== Drosophila melanogaster CCT5 T-complex protein 1 subunit epsilon [Q7KKI0] ==

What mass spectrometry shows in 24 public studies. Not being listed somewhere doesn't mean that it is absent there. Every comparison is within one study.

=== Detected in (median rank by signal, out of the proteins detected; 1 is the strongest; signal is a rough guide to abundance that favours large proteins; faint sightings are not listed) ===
- S2R+ cells | rank 77 of 4200 (1 study)
- embryo | rank 58 of 1600 (1 study)
- testis | rank 180 of 5700 (1 study)
- S2 cells (Drosophila melanogaster with Cricket paralysis virus) | rank 96 of 1400 (1 study)
- S2 cells | rank 100 of 1400 (1 study)
- whole body | rank 240 of 3100 (3 studies, 110 to 960)
- larva | rank 600 of 5100 (2 studies, 420 to 770)
- prepupa | rank 780 of 6900 (1 study)
- flight muscle | rank 550 of 2200 (1 study)
- head | rank 890 of 5300 (3 studies, 740 to 920)
- trachea | rank 360 of 700 (1 study)
- midgut | rank 570 of 1400 (3 studies, 550 to 610)
- female reproductive tract | rank 900 of 1700 (1 study)
- male accessory gland | rank 860 of 1500 (1 study)

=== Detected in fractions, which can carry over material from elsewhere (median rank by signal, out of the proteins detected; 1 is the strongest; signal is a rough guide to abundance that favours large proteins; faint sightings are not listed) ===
- L2-4 cells, cytoplasm | rank 150 of 3300 (1 study)
- L2-4 cells, soluble nuclear extract | rank 200 of 3800 (1 study)
- L2-4 cells, membranes | rank 210 of 3900 (1 study)
- L2-4 cells, chromatin | rank 240 of 3400 (1 study)
- S2 cells, lipid droplets | rank 570 of 4100 (1 study)
- L2-4 cells, final pellet | rank 720 of 3300 (1 study)
- brain, mitochondria | rank 590 of 2000 (1 study)

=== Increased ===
- dissected guts of adult male Drosophila melanogaster; P. entomophila infection (16 h) vs uninfected: 1.5x (n=5)

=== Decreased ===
- fat body of third instar Drosophila melanogaster larvae; POLγ exonuclease-deficient mtDNA mutator vs tamas wild-type control: 1.5x (n=4)

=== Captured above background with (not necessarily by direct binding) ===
- anti-GFP pull-downs from 0-2 h Drosophila melanogaster embryos expressing cytoplasmic GFP; GFP-Aub pull-down vs GFP alone: 2.1x (n=4)
- anti-dCoREST pull-downs from nuclear extracts of Drosophila melanogaster S2 cells; anti-dCoREST pull-down vs IgG control: 7.1x (n=4)

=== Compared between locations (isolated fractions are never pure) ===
- Drosophila melanogaster; jump muscle vs flight muscle: 1.3x higher (n=2)

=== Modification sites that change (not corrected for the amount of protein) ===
- K181 SUMOylation (diGly remnant on lysine) (A1Z8U4): ovaries of adult Drosophila melanogaster, Ni-affinity purified and K-GG enriched; 6xHis-SUMO-TR pull-down vs wild-type control pull-down: quantified only in His-SUMO (n=3)